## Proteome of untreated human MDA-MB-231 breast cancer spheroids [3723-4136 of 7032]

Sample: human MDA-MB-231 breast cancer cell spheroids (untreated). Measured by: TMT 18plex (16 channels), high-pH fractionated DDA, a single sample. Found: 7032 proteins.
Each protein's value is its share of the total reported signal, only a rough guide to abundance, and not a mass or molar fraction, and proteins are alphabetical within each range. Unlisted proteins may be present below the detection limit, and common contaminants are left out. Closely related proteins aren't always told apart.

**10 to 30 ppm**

| gene name | description |
| --- | --- |
| ABCA2 | ATP-binding cassette sub-family A member 2 |
| ABLIM1 | Actin-binding LIM protein 1 |
| ACSS3 | Acyl-CoA synthetase short-chain family member 3, mitochondrial |
| ACYP1 | Acylphosphatase-1 |
| ADO | 2-aminoethanethiol dioxygenase |
| AFG2A | ATPase family gene 2 protein homolog A |
| AGPAT4 | 1-acyl-sn-glycerol-3-phosphate acyltransferase delta |
| AIDA | Axin interactor, dorsalization-associated protein |
| AKT2 | RAC-beta serine/threonine-protein kinase |
| ALG6 | Dolichyl pyrophosphate Man9GlcNAc2 alpha-1,3-glucosyltransferase |
| ANO6 | Anoctamin-6 |
| AP1M2 | AP-1 complex subunit mu-2 |
| APH1A | Gamma-secretase subunit APH-1A |
| ARHGAP29 | Rho GTPase-activating protein 29 |
| ARHGEF10 | Rho guanine nucleotide exchange factor 10 |
| ARID4B | AT-rich interactive domain-containing protein 4B |
| ARMC8 | Armadillo repeat-containing protein 8 |
| ARMCX2 | Armadillo repeat-containing X-linked protein 2 |
| ATG2B | Autophagy-related protein 2 homolog B |
| ATG5 | Autophagy protein 5 |
| ATG7 | Ubiquitin-like modifier-activating enzyme ATG7 |
| ATG9A | Autophagy-related protein 9A |
| ATL2 | Atlastin-2 |
| ATP11C | Phospholipid-transporting ATPase IG |
| ATP7A | Copper-transporting ATPase 1 |
| ATR | Serine/threonine-protein kinase ATR |
| AURKB | Aurora kinase B |
| B4GALT1 | Beta-1,4-galactosyltransferase 1 |
| BABAM1 | BRISC and BRCA1-A complex member 1 |
| BCKDHA | 2-oxoisovalerate dehydrogenase subunit alpha, mitochondrial |
| BCL9L | B-cell CLL/lymphoma 9-like protein |
| BLTP2 | Bridge-like lipid transfer protein family member 2 |
| BMP2K | BMP-2-inducible protein kinase |
| BOLA3 | BolA-like protein 3 |
| BPGM | Bisphosphoglycerate mutase |
| BRAP | BRCA1-associated protein |
| BRD8 | Bromodomain-containing protein 8 |
| BSDC1 | BSD domain-containing protein 1 |
| BUD23 | 18S rRNA (guanine-N(7))-methyltransferase |
| C11orf98 | Uncharacterized protein C11orf98 |
| C2CD5 | C2 domain-containing protein 5 |
| C8orf82 | UPF0598 protein C8orf82 |
| CA12 | Carbonic anhydrase 12 |
| CACNA2D1 | Voltage-dependent calcium channel subunit alpha-2/delta-1 |
| CALCOCO1 | Calcium-binding and coiled-coil domain-containing protein 1 |
| CAMK2G | Calcium/calmodulin-dependent protein kinase type II subunit gamma |
| CAVIN2 | Caveolae-associated protein 2 |
| CBX4 | E3 SUMO-protein ligase CBX4 |
| CCDC134 | Coiled-coil domain-containing protein 134 |
| CCDC51 | Mitochondrial potassium channel |
| CCDC91 | Coiled-coil domain-containing protein 91 |
| CCNB1 | G2/mitotic-specific cyclin-B1 |
| CENPV | Centromere protein V |
| CEP290 | Centrosomal protein of 290 kDa |
| CEP97 | Centrosomal protein of 97 kDa |
| CEPT1 | Choline/ethanolaminephosphotransferase 1 |
| CFAP36 | Cilia- and flagella-associated protein 36 |
| CHD1L | Chromodomain-helicase-DNA-binding protein 1-like |
| CIAO3 | Cytosolic iron-sulfur assembly component 3 |
| CIC | Protein capicua homolog |
| CKS1B | Cyclin-dependent kinases regulatory subunit 1 |
| CKS2 | Cyclin-dependent kinases regulatory subunit 2 |
| CLDN4 | Claudin-4 |
| CLN5 | Bis(monoacylglycero)phosphate synthase CLN5 |
| CMSS1 | Protein CMSS1 |
| CNBP | CCHC-type zinc finger nucleic acid binding protein |
| CNOT10 | CCR4-NOT transcription complex subunit 10 |
| COMMD7 | COMM domain-containing protein 7 |
| COX7C | Cytochrome c oxidase subunit 7C, mitochondrial |
| CPVL | Probable serine carboxypeptidase CPVL |
| CROCC | Rootletin |
| CSNK1G3 | Casein kinase I isoform gamma-3 |
| CUL7 | Cullin-7 |
| CWC15 | Spliceosome-associated protein CWC15 homolog |
| CXorf38 | Uncharacterized protein CXorf38 |
| CYB561 | Transmembrane ascorbate-dependent reductase CYB561 |
| CYBC1 | Cytochrome b-245 chaperone 1 |
| DCAF13 | DDB1- and CUL4-associated factor 13 |
| DCAF6 | DDB1- and CUL4-associated factor 6 |
| DCTN6 | Dynactin subunit 6 |
| DDI2 | Protein DDI1 homolog 2 |
| DDX31 | ATP-dependent DNA helicase DDX31 |
| DDX60 | Probable ATP-dependent RNA helicase DDX60 |
| DGUOK | Deoxyguanosine kinase, mitochondrial |
| DICER1 | Endoribonuclease Dicer |
| DMAC2L | ATP synthase subunit s, mitochondrial |
| DNAJA3 | DnaJ homolog subfamily A member 3, mitochondrial |
| DNAJB14 | DnaJ homolog subfamily B member 14 |
| DNM1 | Dynamin-1 |
| DSN1 | Kinetochore-associated protein DSN1 homolog |
| DVL3 | Segment polarity protein dishevelled homolog DVL-3 |
| DYSF | Dysferlin |
| EDEM3 | ER degradation-enhancing alpha-mannosidase-like protein 3 |
| EHMT2 | Histone-lysine N-methyltransferase EHMT2 |
| EIF5A2 | Eukaryotic translation initiation factor 5A-2 |
| ENDOG | Endonuclease G, mitochondrial |
| EPM2AIP1 | EPM2A-interacting protein 1 |
| ERCC2 | General transcription and DNA repair factor IIH helicase subunit XPD |
| ERH | Enhancer of rudimentary homolog |
| ESRP2 | Epithelial splicing regulatory protein 2 |
| EXOSC1 | Exosome complex component CSL4 |
| EXOSC6 | Exosome complex component MTR3 |
| EXOSC8 | Exosome complex component RRP43 |
| FADS2 | Acyl-CoA 6-desaturase |
| FAM120C | Constitutive coactivator of PPAR-gamma-like protein 2 |
| FAM136A | Protein FAM136A |
| FAM20B | Glycosaminoglycan xylosylkinase |
| FARP1 | FERM, ARHGEF and pleckstrin domain-containing protein 1 |
| FBXL18 | F-box/LRR-repeat protein 18 |
| FIBP | Acidic fibroblast growth factor intracellular-binding protein |
| FNBP4 | Formin-binding protein 4 |
| FOLR1 | Folate receptor alpha |
| FRA10AC1 | Protein FRA10AC1 |
| GABPA | GA-binding protein alpha chain |
| GAS1 | Growth arrest-specific protein 1 |
| GDE1 | Glycerophosphodiester phosphodiesterase 1 |
| GID8 | Glucose-induced degradation protein 8 homolog |
| GLE1 | mRNA export factor GLE1 |
| GLT8D1 | Glycosyltransferase 8 domain-containing protein 1 |
| GMPR2 | GMP reductase 2 |
| GNAI3 | Guanine nucleotide-binding protein G(i) subunit alpha-3 |
| GNPNAT1 | Glucosamine 6-phosphate N-acetyltransferase |
| GPAT3 | Glycerol-3-phosphate acyltransferase 3 |
| GPATCH4 | G patch domain-containing protein 4 |
| GPATCH8 | G patch domain-containing protein 8 |
| GPC1 | Glypican-1 |
| GSK3B | Glycogen synthase kinase-3 beta |
| GSTM4 | Glutathione S-transferase Mu 4 |
| GTF2B | Transcription initiation factor IIB |
| GTPBP1 | GTP-binding protein 1 |
| GYG1 | Glycogenin-1 |
| H2AZ2 | Histone H2A.V |
| HEATR6 | HEAT repeat-containing protein 6 |
| HELZ | Probable helicase with zinc finger domain |
| HERC1 | Probable E3 ubiquitin-protein ligase HERC1 |
| HIKESHI | Protein Hikeshi |
| HMG20A | High mobility group protein 20A |
| HNRNPLL | Heterogeneous nuclear ribonucleoprotein L-like |
| HSF1 | Heat shock factor protein 1 |
| IFIH1 | Interferon-induced helicase C domain-containing protein 1 |
| IFNGR1 | Interferon gamma receptor 1 |
| IFT27 | Intraflagellar transport protein 27 homolog |
| IFT81 | Intraflagellar transport protein 81 homolog |
| IMP4 | U3 small nucleolar ribonucleoprotein protein IMP4 |
| INCENP | Inner centromere protein |
| INTS14 | Integrator complex subunit 14 |
| INTS9 | Integrator complex subunit 9 |
| IRF2 | Interferon regulatory factor 2 |
| ITGA1 | Integrin alpha-1 |
| JMJD1C | Probable JmjC domain-containing histone demethylation protein 2C |
| JMJD6 | Bifunctional arginine demethylase and lysyl-hydroxylase JMJD6 |
| JUNB | Transcription factor JunB |
| KDM3A | Lysine-specific demethylase 3A |
| KIAA2013 | Uncharacterized protein KIAA2013 |
| KIDINS220 | Kinase D-interacting substrate of 220 kDa |
| KIF14 | Kinesin-like protein KIF14 |
| KIF1C | Kinesin-like protein KIF1C |
| KIF23 | Kinesin-like protein KIF23 |
| KIN | DNA/RNA-binding protein KIN17 |
| KTI12 | Protein KTI12 homolog |
| LAMTOR1 | Ragulator complex protein LAMTOR1 |
| LCMT1 | Leucine carboxyl methyltransferase 1 |
| LENG1 | Leukocyte receptor cluster member 1 |
| LENG8 | Leukocyte receptor cluster member 8 |
| LEO1 | RNA polymerase-associated protein LEO1 |
| LGMN | Legumain |
| LIMD1 | LIM domain-containing protein 1 |
| LPCAT3 | Lysophospholipid acyltransferase 5 |
| LRP12 | Low-density lipoprotein receptor-related protein 12 |
| LRRC57 | Leucine-rich repeat-containing protein 57 |
| LTV1 | Protein LTV1 homolog |
| MAFF | Transcription factor MafF |
| MAGI1 | Membrane-associated guanylate kinase, WW and PDZ domain-containing protein 1 |
| MAK16 | Protein MAK16 homolog |
| MALSU1 | Mitochondrial assembly of ribosomal large subunit protein 1 |
| MAPK13 | Mitogen-activated protein kinase 13 |
| MBD2 | Methyl-CpG-binding domain protein 2 |
| MCUR1 | Mitochondrial calcium uniporter regulator 1 |
| MED14 | Mediator of RNA polymerase II transcription subunit 14 |
| MED18 | Mediator of RNA polymerase II transcription subunit 18 |
| METTL14 | N(6)-adenosine-methyltransferase non-catalytic subunit METTL14 |
| METTL16 | RNA N(6)-adenosine-methyltransferase METTL16 |
| MFAP3 | Microfibril-associated glycoprotein 3 |
| MFF | Mitochondrial fission factor |
| MIB1 | E3 ubiquitin-protein ligase MIB1 |
| MICAL1 | [F-actin]-monooxygenase MICAL1 |
| MICAL2 | [F-actin]-monooxygenase MICAL2 |
| MICAL3 | [F-actin]-monooxygenase MICAL3 |
| MICALL1 | MICAL-like protein 1 |
| MINPP1 | Multiple inositol polyphosphate phosphatase 1 |
| MIPEP | Mitochondrial intermediate peptidase |
| MKRN2 | E3 ubiquitin-protein ligase makorin-2 |
| MLF2 | Myeloid leukemia factor 2 |
| MMTAG2 | Multiple myeloma tumor-associated protein 2 |
| MNAT1 | CDK-activating kinase assembly factor MAT1 |
| MOB2 | MOB kinase activator 2 |
| MOB3A | MOB kinase activator 3A |
| MORC3 | MORC family CW-type zinc finger protein 3 |
| MPC2 | Mitochondrial pyruvate carrier 2 |
| MPG | DNA-3-methyladenine glycosylase |
| MPHOSPH10 | U3 small nucleolar ribonucleoprotein protein MPP10 |
| MRFAP1 | MORF4 family-associated protein 1 |
| MRI1 | Methylthioribose-1-phosphate isomerase |
| MRPL11 | Large ribosomal subunit protein uL11m |
| MRPL23 | Large ribosomal subunit protein uL23m |
| MRPL35 | Large ribosomal subunit protein bL35m |
| MRPL40 | Large ribosomal subunit protein mL40 |
| MRPL41 | Large ribosomal subunit protein mL41 |
| MRPS21 | Small ribosomal subunit protein bS21m |
| MRPS6 | Small ribosomal subunit protein bS6m |
| MTIF3 | Translation initiation factor IF-3, mitochondrial |
| MTM1 | Myotubularin |
| MTMR1 | Phosphatidylinositol-3-phosphate phosphatase MTMR1 |
| MYCBP2 | E3 ubiquitin-protein ligase MYCBP2 |
| NAA20 | N-alpha-acetyltransferase 20 |
| NBEAL2 | Neurobeachin-like protein 2 |
| NBR1 | Next to BRCA1 gene 1 protein |
| NCAPD3 | Condensin-2 complex subunit D3 |
| NDE1 | Nuclear distribution protein nudE homolog 1 |
| NDUFS4 | NADH dehydrogenase [ubiquinone] iron-sulfur protein 4, mitochondrial |
| NECTIN1 | Nectin-1 |
| NEDD4 | E3 ubiquitin-protein ligase NEDD4 |
| NHP2 | H/ACA ribonucleoprotein complex subunit 2 |
| NLE1 | Notchless protein homolog 1 |
| NMNAT1 | Nicotinamide/nicotinic acid mononucleotide adenylyltransferase 1 |
| NMRAL1 | NmrA-like family domain-containing protein 1 |
| NOL9 | Polynucleotide 5'-hydroxyl-kinase NOL9 |
| NPM3 | Nucleoplasmin-3 |
| NRBP1 | Nuclear receptor-binding protein |
| NSA2 | Ribosome biogenesis protein NSA2 homolog |
| NSRP1 | Nuclear speckle splicing regulatory protein 1 |
| NUDT12 | NAD-capped RNA hydrolase NUDT12 |
| NUDT15 | Nucleotide triphosphate diphosphatase NUDT15 |
| NUDT16 | U8 snoRNA-decapping enzyme |
| NUDT2 | Bis(5'-nucleosyl)-tetraphosphatase [asymmetrical] |
| NUDT3 | Diphosphoinositol polyphosphate phosphohydrolase 1 |
| NUP43 | Nucleoporin Nup43 |
| OGFOD1 | Prolyl 3-hydroxylase OGFOD1 |
| ORC4 | Origin recognition complex subunit 4 |
| OSBPL10 | Oxysterol-binding protein-related protein 10 |
| OSMR | Oncostatin-M-specific receptor subunit beta |
| PAK1IP1 | p21-activated protein kinase-interacting protein 1 |
| PARN | Poly(A)-specific ribonuclease PARN |
| PDZD11 | PDZ domain-containing protein 11 |
| PELP1 | Proline-, glutamic acid- and leucine-rich protein 1 |
| PHF14 | PHD finger protein 14 |
| PHF2 | Lysine-specific demethylase PHF2 |
| PHLDB1 | Pleckstrin homology-like domain family B member 1 |
| PHLDB2 | Pleckstrin homology-like domain family B member 2 |
| PI4KA | Phosphatidylinositol 4-kinase alpha |
| PI4KB | Phosphatidylinositol 4-kinase beta |
| PIAS3 | E3 SUMO-protein ligase PIAS3 |
| PIBF1 | Progesterone-induced-blocking factor 1 |
| PIGU | GPI-anchor transamidase component PIGU |
| PIH1D1 | PIH1 domain-containing protein 1 |
| PIK3CB | Phosphatidylinositol 4,5-bisphosphate 3-kinase catalytic subunit beta isoform |
| PLA2G15 | Lysosomal phospholipase A and acyltransferase |
| PLCG2 | 1-phosphatidylinositol 4,5-bisphosphate phosphodiesterase gamma-2 |
| PLD1 | Phospholipase D1 |
| PLGRKT | Plasminogen receptor (KT) |
| POLD2 | DNA polymerase delta subunit 2 |
| POLD3 | DNA polymerase delta subunit 3 |
| POLR1C | DNA-directed RNA polymerases I and III subunit RPAC1 |
| PPIL3 | Peptidyl-prolyl cis-trans isomerase-like 3 |
| PPP2CA | Serine/threonine-protein phosphatase 2A catalytic subunit alpha isoform |
| PPP3R1 | Calcineurin subunit B type 1 |
| PRC1 | Protein regulator of cytokinesis 1 |
| PRCP | Lysosomal Pro-X carboxypeptidase |
| PREB | Guanine nucleotide-exchange factor SEC12 |
| PRPF39 | Pre-mRNA-processing factor 39 |
| PSTPIP2 | Proline-serine-threonine phosphatase-interacting protein 2 |
| PTGFRN | Prostaglandin F2 receptor negative regulator |
| PTPMT1 | Phosphatidylglycerophosphatase and protein-tyrosine phosphatase 1 |
| PTPN14 | Tyrosine-protein phosphatase non-receptor type 14 |
| PTTG1IP | Pituitary tumor-transforming gene 1 protein-interacting protein |
| PUDP | Pseudouridine-5'-phosphatase |
| PYM1 | Partner of Y14 and mago |
| RAB23 | Ras-related protein Rab-23 |
| RAB24 | Ras-related protein Rab-24 |
| RAB5A | Ras-related protein Rab-5A |
| RAB8B | Ras-related protein Rab-8B |
| RAD1 | Cell cycle checkpoint protein RAD1 |
| RALGAPA1 | Ral GTPase-activating protein subunit alpha-1 |
| RASA3 | Ras GTPase-activating protein 3 |
| RBFOX3 | RNA binding protein fox-1 homolog 3 |
| RBM15B | Putative RNA-binding protein 15B |
| RCN3 | Reticulocalbin-3 |
| RIOK3 | Serine/threonine-protein kinase RIO3 |
| RMC1 | Regulator of MON1-CCZ1 complex |
| RNASET2 | Ribonuclease T2 |
| RNF114 | E3 ubiquitin-protein ligase RNF114 |
| RNF31 | E3 ubiquitin-protein ligase RNF31 |
| RPA3 | Replication protein A 14 kDa subunit |
| RPF2 | Ribosome production factor 2 homolog |
| RPP30 | Ribonuclease P protein subunit p30 |
| RPRD2 | Regulation of nuclear pre-mRNA domain-containing protein 2 |
| RPS6KA2 | Ribosomal protein S6 kinase alpha-2 |
| RPS6KA4 | Ribosomal protein S6 kinase alpha-4 |
| RRM2B | Ribonucleoside-diphosphate reductase subunit M2 B |
| RTL8C | Retrotransposon Gag-like protein 8C |
| RUNX2 | Runt-related transcription factor 2 |
| RWDD4 | RWD domain-containing protein 4 |
| SAP130 | Histone deacetylase complex subunit SAP130 |
| SARDH | Sarcosine dehydrogenase, mitochondrial |
| SCAF1 | Splicing factor, arginine/serine-rich 19 |
| SCAF8 | SR-related and CTD-associated factor 8 |
| SCARB1 | Scavenger receptor class B member 1 |
| SCFD2 | Sec1 family domain-containing protein 2 |
| SCO2 | Protein SCO2 homolog, mitochondrial |
| SCRN3 | Secernin-3 |
| SDE2 | Splicing regulator SDE2 |
| SEMA4B | Semaphorin-4B |
| SEPHS1 | Selenide, water dikinase 1 |
| SETD2 | Histone-lysine N-methyltransferase SETD2 |
| SETDB1 | Histone-lysine N-methyltransferase SETDB1 |
| SH3BP4 | SH3 domain-binding protein 4 |
| SH3PXD2A | SH3 and PX domain-containing protein 2A |
| SHB | SH2 domain-containing adapter protein B |
| SHFL | Shiftless antiviral inhibitor of ribosomal frameshifting protein |
| SHROOM2 | Protein Shroom2 |
| SIN3B | Paired amphipathic helix protein Sin3b |
| SIPA1 | Signal-induced proliferation-associated protein 1 |
| SIPA1L1 | Signal-induced proliferation-associated 1-like protein 1 |
| SLC12A7 | Solute carrier family 12 member 7 |
| SLC25A46 | Mitochondrial outer membrane protein SLC25A46 |
| SLC35F6 | Solute carrier family 35 member F6 |
| SLC44A1 | Choline transporter-like protein 1 |
| SLC52A2 | Solute carrier family 52, riboflavin transporter, member 2 |
| SLC67A1 | Solute carrier family 67 member A1 |
| SLC6A6 | Sodium- and chloride-dependent taurine transporter |
| SLMAP | Sarcolemmal membrane-associated protein |
| SLU7 | Pre-mRNA-splicing factor SLU7 |
| SMAD3 | Mothers against decapentaplegic homolog 3 |
| SMAD4 | Mothers against decapentaplegic homolog 4 |
| SMAP2 | Stromal membrane-associated protein 2 |
| SMARCD1 | SWI/SNF-related matrix-associated actin-dependent regulator of chromatin subfamily D member 1 |
| SMC6 | Structural maintenance of chromosomes protein 6 |
| SMIM12 | Small integral membrane protein 12 |
| SNX18 | Sorting nexin-18 |
| SPAG5 | Sperm-associated antigen 5 |
| SPAG7 | Sperm-associated antigen 7 |
| SPATA20 | Spermatogenesis-associated protein 20 |
| SPRYD7 | SPRY domain-containing protein 7 |
| STAM2 | Signal transducing adapter molecule 2 |
| STK25 | Serine/threonine-protein kinase 25 |
| STRN4 | Striatin-4 |
| STX16 | Syntaxin-16 |
| STX17 | Syntaxin-17 |
| SYNE1 | Nesprin-1 |
| SYNJ1 | Synaptojanin-1 |
| TACC3 | Transforming acidic coiled-coil-containing protein 3 |
| TAF7 | Transcription initiation factor TFIID subunit 7 |
| TAOK2 | Serine/threonine-protein kinase TAO2 |
| TATDN1 | Deoxyribonuclease TATDN1 |
| TBC1D10B | TBC1 domain family member 10B |
| TDRD7 | Tudor domain-containing protein 7 |
| TDRKH | Tudor and KH domain-containing protein |
| TFB2M | Dimethyladenosine transferase 2, mitochondrial |
| TGFBRAP1 | Transforming growth factor-beta receptor-associated protein 1 |
| THEM6 | Protein THEM6 |
| TIMM21 | Mitochondrial import inner membrane translocase subunit Tim21 |
| TIMM23 | Mitochondrial import inner membrane translocase subunit Tim23 |
| TJAP1 | Tight junction-associated protein 1 |
| TJP3 | Tight junction protein ZO-3 |
| TMEM106B | Transmembrane protein 106B |
| TMEM167B | Protein kish-B |
| TMEM192 | Transmembrane protein 192 |
| TMEM205 | Transmembrane protein 205 |
| TMEM41A | Transmembrane protein 41A |
| TMEM59 | Transmembrane protein 59 |
| TNFAIP2 | Tumor necrosis factor alpha-induced protein 2 |
| TOP3A | DNA topoisomerase 3-alpha |
| TOR1B | Torsin-1B |
| TRAM1 | Translocating chain-associated membrane protein 1 |
| TRIM3 | Tripartite motif-containing protein 3 |
| TRIM4 | E3 ubiquitin-protein ligase TRIM4 |
| TRMT1L | tRNA (guanine(27)-N(2))-dimethyltransferase |
| TSC22D1 | TSC22 domain family protein 1 |
| TSPAN3 | Tetraspanin-3 |
| TSTD1 | Thiosulfate:glutathione sulfurtransferase |
| TTC13 | Tetratricopeptide repeat protein 13 |
| TTC39C | Tetratricopeptide repeat protein 39C |
| TUSC3 | Dolichyl-diphosphooligosaccharide--protein glycosyltransferase subunit TUSC3 |
| TXN2 | Thioredoxin, mitochondrial |
| UBE2L6 | Ubiquitin/ISG15-conjugating enzyme E2 L6 |
| UCKL1 | Uridine-cytidine kinase-like 1 |
| UPF3B | Regulator of nonsense transcripts 3B |
| URB2 | Unhealthy ribosome biogenesis protein 2 homolog |
| USE1 | Vesicle transport protein USE1 |
| USP16 | Ubiquitin carboxyl-terminal hydrolase 16 |
| USP28 | Ubiquitin carboxyl-terminal hydrolase 28 |
| USP34 | Ubiquitin carboxyl-terminal hydrolase 34 |
| UTP4 | U3 small nucleolar RNA-associated protein 4 homolog |
| WAC | WW domain-containing adapter protein with coiled-coil |
| WDR13 | WD repeat-containing protein 13 |
| WDR45 | WD repeat domain phosphoinositide-interacting protein 4 |
| WDR46 | WD repeat-containing protein 46 |
| WDR70 | WD repeat-containing protein 70 |
| WDR74 | WD repeat-containing protein 74 |
| WDR77 | Methylosome protein WDR77 |
| WIPF2 | WAS/WASL-interacting protein family member 2 |
| WLS | Protein wntless homolog |
| WWP2 | NEDD4-like E3 ubiquitin-protein ligase WWP2 |
| XPO6 | Exportin-6 |
| ZC2HC1A | Zinc finger C2HC domain-containing protein 1A |
| ZC3H7A | Zinc finger CCCH domain-containing protein 7A |
| ZDHHC20 | Palmitoyltransferase ZDHHC20 |
| ZDHHC5 | Palmitoyltransferase ZDHHC5 |
| ZFAND1 | AN1-type zinc finger protein 1 |
| ZFYVE1 | Zinc finger FYVE domain-containing protein 1 |
| ZNF217 | Zinc finger protein 217 |
| ZNF512B | Zinc finger protein 512B |
| ZNF570 | Zinc finger protein 570 |
| ZNFX1 | NFX1-type zinc finger-containing protein 1 |